ZMO0486 – FAS1-like dehydratase domain-containing protein, Zymomonas mobilis

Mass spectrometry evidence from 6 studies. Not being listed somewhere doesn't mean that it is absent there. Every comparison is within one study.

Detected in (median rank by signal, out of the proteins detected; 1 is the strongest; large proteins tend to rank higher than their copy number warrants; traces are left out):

- cultured cells; #400 of 1500 (6 studies, 340 to 540)

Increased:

- cellobiose-adapted growth vs glucose growth — cell pellets of Zymomonas mobilis ZM4 expressing Caulobacter crescentus glycosyl hydrolase GH3 — 2.7x (n=3)
- cellobiose-adapted growth vs glucose growth — extracellular fraction (culture supernatant) of Zymomonas mobilis ZM4 expressing Caulobacter crescentus glycosyl hydrolase GH3 — 2x (n=3)
- sucrose-adapted growth vs glucose growth — extracellular fraction (culture supernatant) of Zymomonas mobilis ZM4 expressing Caulobacter crescentus glycosyl hydrolase GH3 — 1.6x (n=3)
- 0.6 M ethanol vs untreated minimal medium — Zymomonas mobilis ZM4 cultures grown anaerobically — 1.5x (n=3)
- 0.8 M ethanol vs untreated minimal medium — Zymomonas mobilis ZM4 cultures grown anaerobically — 1.5x (n=3)
- 0.1 M isobutanol vs untreated minimal medium — Zymomonas mobilis ZM4 cultures grown anaerobically — 1.8x (n=4)
- 0.15 M isobutanol vs untreated minimal medium — Zymomonas mobilis ZM4 cultures grown anaerobically — 3x (n=4)